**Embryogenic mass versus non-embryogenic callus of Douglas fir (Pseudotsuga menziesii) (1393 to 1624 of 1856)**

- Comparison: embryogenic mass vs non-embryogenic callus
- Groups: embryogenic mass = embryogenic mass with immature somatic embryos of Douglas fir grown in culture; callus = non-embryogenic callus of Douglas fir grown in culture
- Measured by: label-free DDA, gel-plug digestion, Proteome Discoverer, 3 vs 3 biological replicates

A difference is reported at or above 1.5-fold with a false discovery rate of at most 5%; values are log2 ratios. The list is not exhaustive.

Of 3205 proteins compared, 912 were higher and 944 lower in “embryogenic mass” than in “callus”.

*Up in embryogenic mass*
id,protein,log2 fold change,consistent replicates
PSME_00009109-RA,dynamin-related protein 3A-like,+1.1,3/3
PSME_00025508-RA,40S ribosomal protein S10,+1.1,3/3
PSME_00015939-RA,"ATP-dependent zinc metalloprotease FTSH 10, mitochondrial-like",+1.1,3/3
PSME_00007276-RA,"polyribonucleotide nucleotidyltransferase 2, mitochondrial",+1.1,3/3
PSME_00055987-RA,putative GDP-L-fucose synthase 2,+1.1,3/3
PSME_00055308-RA,dynamin-2A-like,+1.1,3/3
PSME_00022541-RA,apoptotic chromatin condensation inducer in the nucleus isoform X1,+1.1,3/3
PSME_00022612-RA,dolichyl-diphosphooligosaccharide--protein glycosyltransferase subunit 1A,+1.1,3/3
PSME_00008482-RA,3-oxoacyl-synthase III,+1.1,3/3
PSME_00031581-RA,target of Myb protein 1,+1.1,3/3
PSME_00035217-RA,cell division cycle protein 48 homolog,+1.1,3/3
PSME_00018767-RA,acetyl-CoA carboxylase beta subunit (chloroplast),+1.1,3/3
PSME_00048526-RA,ubiquitin-fold modifier-conjugating enzyme 1,+1.1,3/3
PSME_00030199-RA,,+1.1,3/3
PSME_00047213-RA,cell division cycle protein 48 homolog,+1.1,3/3
PSME_00007776-RA,protein disulfide isomerase-like protein,+1.1,3/3
PSME_00049737-RA,actin,+1.1,3/3
PSME_00008063-RA,coatomer subunit beta-1,+1.0,3/3
PSME_00036022-RA,ras-related protein RABA2a,+1.0,3/3
PSME_00014843-RA,SKP1-like protein 1A,+1.0,3/3
PSME_00029503-RA,tRNA (cytosine(34)-C(5))-methyltransferase,+1.0,3/3
PSME_00006951-RA,translational activator GCN1,+1.0,3/3
PSME_00047111-RA,transcription factor Pur-alpha 1-like isoform X1,+1.0,3/3
PSME_00031331-RA,"alpha-1,4-glucan-protein synthase",+1.0,3/3
PSME_00024192-RA,nucleolin 1,+1.0,3/3
PSME_00010697-RA,flap endonuclease 1,+1.0,3/3
PSME_00022248-RA,"carotenoid 9,10(9',10')-cleavage dioxygenase",+1.0,3/3
PSME_00018921-RA,"2-oxoglutarate dehydrogenase, mitochondrial",+1.0,3/3
PSME_00033350-RA,Proteasome inhibitor-related,+1.0,3/3
PSME_00002306-RA,protein GDAP2 homolog,+1.0,3/3
PSME_00012836-RA,intracellular hyaluronan-binding protein 4 isoform X1,+1.0,3/3
PSME_00021084-RA,cysteine proteinase RD21a-like,+1.0,3/3
PSME_00013075-RA,thioredoxin reductase NTRB-like,+1.0,3/3
PSME_00007870-RA,THO complex subunit 4D,+1.0,3/3
PSME_00040104-RA,caleosin isoform X1,+1.0,3/3
PSME_00000209-RA,ATP-citrate synthase beta chain protein 2,+1.0,3/3
PSME_00007531-RA,translationally-controlled tumor protein homolog,+1.0,3/3
PSME_00031310-RA,Putative pterin-4-alpha-carbinolamine dehydratase,+1.0,3/3
PSME_00038097-RA,actin-101-like isoform X1,+1.0,3/3
PSME_00055366-RA,"glycine-rich RNA-binding, abscisic acid-inducible protein isoform X1",+1.0,3/3
PSME_00037362-RA,26S proteasome regulatory subunit 4 homolog A,+1.0,3/3
PSME_00004120-RA,"translocon-associated protein, beta subunit precursor, putative",+1.0,3/3
PSME_00037658-RA,"50S ribosomal protein HLP, mitochondrial",+1.0,3/3
PSME_00005399-RA,glutamine--tRNA ligase,+1.0,3/3
PSME_00050468-RA,germin-like protein 12-2,+1.0,3/3
PSME_00055207-RA,heat shock cognate 70 kDa protein 2-like,+1.0,3/3
PSME_00025796-RA,SEC1 family transport protein SLY1,+1.0,3/3
PSME_00021596-RA,U1 small nuclear ribonucleoprotein A-like isoform X1,+1.0,3/3
PSME_00001595-RA,acidic leucine-rich nuclear phosphoprotein 32-related protein,+1.0,3/3
PSME_00051002-RA,7-deoxyloganetin glucosyltransferase-like,+1.0,3/3
PSME_00032742-RA,DNA binding protein,+1.0,3/3
PSME_00016340-RA,alpha-mannosidase 2x,+1.0,3/3
PSME_00029973-RA,scopoletin glucosyltransferase,+1.0,3/3
PSME_00037989-RA,serine/threonine-protein kinase SRK2E isoform X2,+1.0,3/3
PSME_00006219-RA,4-coumarate--CoA ligase-like 7,+1.0,3/3
PSME_00011903-RA,heat shock protein,+1.0,3/3
PSME_00006609-RA,heterogeneous nuclear ribonucleoprotein 1,+1.0,3/3
PSME_00005435-RA,"single-stranded DNA-binding protein WHY1, chloroplastic-like isoform X2",+1.0,3/3
PSME_00015245-RA,"pentatricopeptide repeat-containing protein At4g32450, mitochondrial-like",+0.9,3/3
PSME_00008449-RA,ubiquitin-conjugating enzyme E2 variant 1D-like,+0.9,3/3
PSME_00002437-RA,protein decapping 5 isoform X1,+0.9,3/3
PSME_00055258-RA,"kinesin light chain, putative",+0.9,3/3
PSME_00050089-RA,trans-cinnamate 4-monooxygenase,+0.9,3/3
PSME_00040927-RA,CAMP-regulated phosphoprotein 19-related protein isoform 1,+0.9,3/3
PSME_00045450-RA,Ferredoxin-related,+0.9,3/3
PSME_00022344-RA,phenylalanine ammonia-lyase-like,+0.9,3/3
PSME_00015963-RA,guanosine nucleotide diphosphate dissociation inhibitor 2,+0.9,3/3
PSME_00034056-RA,omega-hydroxypalmitate O-feruloyl transferase-like isoform X2,+0.9,3/3
PSME_00019422-RA,"33 kDa ribonucleoprotein, chloroplastic",+0.9,3/3
PSME_00043956-RA,"Nucleic acid-binding, OB-fold-like protein",+0.9,3/3
PSME_00049291-RA,profilin-1,+0.9,3/3
PSME_00002205-RA,"asparagine--tRNA ligase, cytoplasmic 1-like",+0.9,3/3
PSME_00032374-RA,UDP-D-apiose/UDP-D-xylose synthase 2,+0.9,3/3
PSME_00037181-RA,programmed cell death protein 4,+0.9,3/3
PSME_00034293-RA,plastidial pyruvate kinase 2-like,+0.9,3/3
PSME_00011759-RA,histone H3.3-like,+0.9,3/3
PSME_00008134-RA,not_annotated,+0.9,3/3
PSME_00000597-RA,molybdopterin biosynthesis protein CNX1,+0.9,3/3
PSME_00013697-RA,oxysterol-binding protein-related protein 3A,+0.9,3/3
PSME_00016954-RA,LOW QUALITY PROTEIN: probable calcium-binding protein CML49,+0.9,3/3
PSME_00026591-RA,not_annotated,+0.9,3/3
PSME_00014408-RA,serine/threonine-protein phosphatase BSL1 homolog isoform X2,+0.9,3/3
PSME_00020498-RA,"phospho-2-dehydro-3-deoxyheptonate aldolase 1, chloroplastic-like",+0.9,3/3
PSME_00003972-RA,ABC transporter F family member 3,+0.9,3/3
PSME_00023868-RA,ATPase family AAA domain-containing protein 3-B,+0.9,3/3
PSME_00035171-RA,probable UMP/CMP kinase 3 isoform X1,+0.9,3/3
PSME_00034116-RA,nodal modulator 3,+0.9,3/3
PSME_00035770-RA,nuclear pore complex protein NUP50A,+0.9,3/3
PSME_00053272-RA,DNA-binding family protein,+0.9,3/3
PSME_00056062-RA,probable rhamnose biosynthetic enzyme 1,+0.9,3/3
PSME_00021898-RA,beta-D-xylosidase 4-like,+0.9,3/3
PSME_00002622-RA,dnaJ homolog subfamily B member 4-like,+0.9,3/3
PSME_00003206-RA,pre-mRNA-processing factor 39,+0.9,3/3
PSME_00007931-RA,"LOW QUALITY PROTEIN: presequence protease 1, chloroplastic/mitochondrial-like, partial",+0.9,3/3
PSME_00030267-RA,ribose-phosphate pyrophosphokinase 1,+0.9,3/3
PSME_00005401-RA,glutamine--tRNA ligase,+0.8,3/3
PSME_00038759-RA,"asparagine--tRNA ligase, cytoplasmic 1-like",+0.8,3/3
PSME_00008032-RA,"heat-shock protein, putative",+0.8,3/3
PSME_00052690-RA,galacturonosyltransferase 8,+0.8,3/3
PSME_00018978-RA,probable methionine--tRNA ligase,+0.8,3/3
PSME_00030692-RA,basic leucine zipper and W2 domain-containing protein 2-like,+0.8,3/3
PSME_00017817-RA,40S ribosomal protein S14,+0.8,3/3
PSME_00003876-RA,spermidine synthase 1,+0.8,3/3
PSME_00013340-RA,serine/threonine-protein kinase HT1,+0.8,3/3
PSME_00033349-RA,ribosomal protein L7Ae/L30e/S12e/Gadd45 family protein,+0.8,3/3
PSME_00048919-RA,cleavage and polyadenylation specificity factor subunit 3-I isoform X2,+0.8,3/3
PSME_00019846-RA,endoribonuclease Dicer homolog 2a-like isoform X5,+0.8,3/3
PSME_00037338-RA,"BAHD family acyltransferase, clade V",+0.8,3/3
PSME_00006284-RA,E3 ubiquitin-protein ligase UPL1-like,+0.8,3/3
PSME_00022884-RA,Binding isoform 1,+0.8,3/3
PSME_00035961-RA,serine/arginine-rich splicing factor RS41 isoform X2,+0.8,3/3
PSME_00018920-RA,"2-oxoglutarate dehydrogenase, mitochondrial-like",+0.8,3/3
PSME_00001769-RA,probable phenylalanine--tRNA ligase alpha subunit isoform X1,+0.8,3/3
PSME_00003705-RA,flowering time control protein FCA isoform X2,+0.8,3/3
PSME_00008384-RA,eukaryotic translation initiation factor 3 subunit M,+0.8,3/3
PSME_00032151-RA,probable calcium-binding protein CML50,+0.8,3/3

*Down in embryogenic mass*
gene or accession,protein name,log2 fold change,consistent replicates
PSME_00030720-RA,Chain A family protein,-1.2,3/3
PSME_00013276-RA,Glutathione synthetase 2 isoform 1,-1.2,3/3
PSME_00027753-RA,"dihydroorotase, mitochondrial-like isoform X1",-1.2,3/3
PSME_00022293-RA,,-1.2,3/3
PSME_00002763-RA,ras-related protein Rab7-like,-1.2,2/2
PSME_00035705-RA,"arginine biosynthesis bifunctional protein ArgJ, chloroplastic",-1.2,3/3
PSME_00030831-RA,peroxisomal (S)-2-hydroxy-acid oxidase GLO1-like,-1.2,3/3
PSME_00001699-RA,"probable acyl-activating enzyme 1, peroxisomal",-1.2,3/3
PSME_00007892-RA,"3-hydroxyisobutyryl-CoA hydrolase-like protein 3, mitochondrial",-1.2,3/3
PSME_00042722-RA,UPF0678 fatty acid-binding protein-like protein At1g79260,-1.2,3/3
PSME_00031614-RA,"heat shock 70 kDa protein, mitochondrial-like",-1.2,3/3
PSME_00027399-RA,"ketol-acid reductoisomerase, chloroplast precursor, putative",-1.2,3/3
PSME_00034312-RA,putative phosphatidylglycerol/phosphatidylinositol transfer protein DDB_G0282179,-1.1,3/3
PSME_00024203-RA,ubiquitin-like modifier-activating enzyme atg7,-1.1,3/3
PSME_00017871-RA,subtilisin-like protease,-1.1,3/3
PSME_00042988-RA,"acyl-coenzyme A oxidase 3, peroxisomal-like",-1.1,3/3
PSME_00023683-RA,importin subunit beta-1,-1.1,3/3
PSME_00016809-RA,"pyruvate dehydrogenase E1 component subunit alpha, mitochondrial",-1.1,3/3
PSME_00018770-RA,ATP synthase CF1 beta chain (chloroplast),-1.1,3/3
PSME_00015161-RA,protein FAM98B,-1.1,3/3
PSME_00002272-RA,hexokinase-1-like isoform X2,-1.1,3/3
PSME_00008789-RA,"pyruvate kinase, cytosolic isozyme",-1.1,3/3
PSME_00022661-RA,"ATP-dependent Clp protease proteolytic subunit 6, chloroplastic",-1.1,3/3
PSME_00005638-RA,aspartic proteinase nepenthesin-1-like,-1.1,3/3
PSME_00011762-RA,cation diffusion facilitator family transporter,-1.1,3/3
PSME_00032253-RA,soluble inorganic pyrophosphatase 1 isoform X1,-1.1,3/3
PSME_00000878-RA,Uncharacterized protein isoform 2,-1.1,3/3
PSME_00029877-RA,alpha carbonic anhydrase 7,-1.1,3/3
PSME_00039953-RA,GTP binding protein,-1.1,3/3
PSME_00041217-RA,pumilio homolog 2-like,-1.1,3/3
PSME_00001340-RA,succinate dehydrogenase,-1.1,3/3
PSME_00012512-RA,"NAD-dependent malic enzyme 62 kDa isoform, mitochondrial",-1.1,3/3
PSME_00000549-RA,proline iminopeptidase,-1.1,3/3
PSME_00004353-RA,"ATP-dependent 6-phosphofructokinase 5, chloroplastic-like isoform X1",-1.1,3/3
PSME_00031582-RA,target of Myb protein 1,-1.1,3/3
PSME_00019295-RA,probable inactive receptor kinase At2g26730,-1.1,3/3
PSME_00035579-RA,probable linoleate 9S-lipoxygenase 5,-1.1,3/3
PSME_00029376-RA,"lipoxygenase 6, chloroplastic",-1.1,3/3
PSME_00037696-RA,Dihydrolipoamide acetyltransferase component of pyruvate dehydrogenase isoform 3,-1.1,3/3
PSME_00025463-RA,"peptidyl-prolyl cis-trans isomerase CYP20-2, chloroplastic",-1.1,3/3
PSME_00000846-RA,"D-3-phosphoglycerate dehydrogenase 1, chloroplastic",-1.1,3/3
PSME_00026005-RA,ATP-dependent 6-phosphofructokinase 3-like,-1.1,3/3
PSME_00000169-RA,villin-3,-1.1,3/3
PSME_00005305-RA,"succinate dehydrogenase subunit 6, mitochondrial",-1.1,3/3
PSME_00017190-RA,probable alpha-galactosidase,-1.1,3/3
PSME_00047572-RA,caleosin isoform X1,-1.1,3/3
PSME_00011666-RA,Senescence/dehydration-associated protein-related isoform 3,-1.1,3/3
PSME_00031570-RA,MLP-like protein 423,-1.1,3/3
PSME_00043417-RA,"probable 6-phosphogluconolactonase 4, chloroplastic-like",-1.1,3/3
PSME_00001068-RA,fumarylacetoacetase-like,-1.1,3/3
PSME_00037608-RA,small glutamine-rich tetratricopeptide repeat-containing protein-like,-1.1,3/3
PSME_00017647-RA,"cysteine synthase, chloroplastic/chromoplastic-like isoform X1",-1.1,3/3
PSME_00041528-RA,"zeaxanthin epoxidase, chloroplastic isoform X3",-1.1,3/3
PSME_00019335-RA,probable aspartyl aminopeptidase isoform X1,-1.1,3/3
PSME_00015044-RA,universal stress protein A-like protein,-1.1,3/3
PSME_00047906-RA,"ferredoxin--NADP reductase, putative",-1.1,3/3
PSME_00014106-RA,"chaperone protein ClpB3, chloroplastic isoform X2",-1.0,3/3
PSME_00050097-RA,mitogen-activated protein kinase homolog NTF6,-1.0,3/3
PSME_00045614-RA,"chaperonin CPN60-2, mitochondrial-like",-1.0,2/2
PSME_00053512-RA,"3-oxo-Delta(4,5)-steroid 5-beta-reductase",-1.0,3/3
PSME_00008710-RA,"chaperonin CPN60-like 2, mitochondrial-like",-1.0,3/3
PSME_00032232-RA,glutathione-dependent formaldehyde dehydrogenase,-1.0,3/3
PSME_00001460-RA,"ATP-dependent Clp protease proteolytic subunit 3, chloroplastic",-1.0,3/3
PSME_00018062-RA,ripening regulated protein DDTFR8,-1.0,3/3
PSME_00012753-RA,latex abundant family protein,-1.0,3/3
PSME_00001084-RA,probable serine/threonine-protein kinase At4g35230,-1.0,3/3
PSME_00040829-RA,probable polygalacturonase,-1.0,3/3
PSME_00019531-RA,LOW QUALITY PROTEIN: probable alkaline/neutral invertase D,-1.0,3/3
PSME_00011032-RA,"gamma aminobutyrate transaminase 3, chloroplastic",-1.0,3/3
PSME_00021145-RA,"phosphoribosylformylglycinamidine cyclo-ligase, chloroplastic/mitochondrial",-1.0,3/3
PSME_00021143-RA,citrin precursor,-1.0,3/3
PSME_00045857-RA,"ornithine carbamoyltransferase, chloroplastic",-1.0,3/3
PSME_00024376-RA,mitogen-activated protein kinase kinase 6,-1.0,3/3
PSME_00032790-RA,formate--tetrahydrofolate ligase-like,-1.0,3/3
PSME_00034797-RA,"glycine cleavage system H protein, mitochondrial-like",-1.0,3/3
PSME_00027808-RA,"3-dehydroquinate synthase, chloroplastic-like",-1.0,3/3
PSME_00020747-RA,somatic embryogenesis receptor kinase 1,-1.0,2/2
PSME_00001565-RA,probable phospholipid hydroperoxide glutathione peroxidase,-1.0,3/3
PSME_00005676-RA,14-3-3-like protein GF14 iota isoform X2,-1.0,3/3
PSME_00005764-RA,"alpha,alpha-trehalose-phosphate synthase",-1.0,3/3
PSME_00035160-RA,4-coumarate--CoA ligase-like 7,-1.0,3/3
PSME_00026888-RA,"bifunctional monothiol glutaredoxin-S16, chloroplastic",-1.0,3/3
PSME_00004273-RA,"20 kDa chaperonin, chloroplastic-like",-1.0,3/3
PSME_00030813-RA,nuclear pore complex protein NUP50A,-1.0,3/3
PSME_00016010-RA,"phosphoserine aminotransferase 1, chloroplastic-like",-1.0,3/3
PSME_00056852-RA,trafficking protein particle complex subunit 12,-1.0,3/3
PSME_00032758-RA,"glutathione reductase, chloroplastic",-1.0,3/3
PSME_00018037-RA,Phosphoglycerate mutase family protein,-1.0,3/3
PSME_00022726-RA,bifunctional aspartate aminotransferase and glutamate/aspartate-prephenate aminotransferase-like,-1.0,3/3
PSME_00054246-RA,protein fluG isoform X2,-1.0,3/3
PSME_00004334-RA,dentin sialophosphoprotein-like isoform X4,-1.0,3/3
PSME_00001542-RA,ADP-glucose phosphorylase,-1.0,3/3
PSME_00001725-RA,"cystathionine beta-lyase, putative",-1.0,3/3
PSME_00027090-RA,"dihydrolipoyllysine-residue succinyltransferase component of 2-oxoglutarate dehydrogenase complex 2, mitochondrial",-1.0,3/3
PSME_00046118-RA,LOW QUALITY PROTEIN: poly(rC)-binding protein 4,-1.0,2/2
PSME_00033888-RA,TIM-barrel signal transduction protein isoform 2,-1.0,3/3
PSME_00000148-RA,aldo-keto reductase family 4 member C9,-1.0,3/3
PSME_00047236-RA,probable phosphoglucomutase-2 isoform X3,-1.0,3/3
PSME_00049464-RA,sugar carrier protein C,-1.0,3/3
PSME_00055291-RA,UDP-glycosyltransferase 74E1,-1.0,3/3
PSME_00023537-RA,14 kDa zinc-binding protein,-0.9,3/3
PSME_00039505-RA,xylulose kinase-like isoform X3,-0.9,3/3
PSME_00053986-RA,cinnamoyl-CoA reductase 1-like,-0.9,3/3
PSME_00011338-RA,"stomatin-like protein 2, mitochondrial",-0.9,3/3
PSME_00003827-RA,"3-ketoacyl-CoA thiolase 2, peroxisomal",-0.9,3/3
PSME_00024151-RA,"malate dehydrogenase, glyoxysomal-like isoform X1",-0.9,3/3
PSME_00038973-RA,"arogenate dehydratase/prephenate dehydratase 6, chloroplastic-like",-0.9,3/3
PSME_00043398-RA,glucose and ribitol dehydrogenase homolog 1 isoform X1,-0.9,3/3
PSME_00013307-RA,"translation initiation factor IF-2, chloroplastic-like",-0.9,3/3
PSME_00028941-RA,low-temperature-induced cysteine proteinase,-0.9,3/3
PSME_00031238-RA,alkaline/neutral invertase CINV2,-0.9,3/3
PSME_00021535-RA,aspartate-semialdehyde dehydrogenase,-0.9,3/3
PSME_00011156-RA,peroxisomal fatty acid beta-oxidation multifunctional protein MFP2,-0.9,3/3
PSME_00025958-RA,sucrose-phosphatase 2-like,-0.9,3/3
PSME_00055015-RA,"6-phosphogluconate dehydrogenase, decarboxylating 1, chloroplastic-like isoform X3",-0.9,3/3
PSME_00037479-RA,,-0.9,2/2